# Dmel\CG10211 – LD42267p in Drosophila melanogaster [Q9VJ80]

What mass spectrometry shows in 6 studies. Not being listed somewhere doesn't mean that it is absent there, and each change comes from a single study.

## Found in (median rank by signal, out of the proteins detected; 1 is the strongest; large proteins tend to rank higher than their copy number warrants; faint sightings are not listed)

- trachea | no. 180 of 700 (1 study)
- larva | no. 2000 of 5100 (2 studies, 1200 to 2700)
- head | no. 2200 of 5300 (3 studies, 1100 to 3900)
- prepupa | no. 2600 of 6900 (1 study)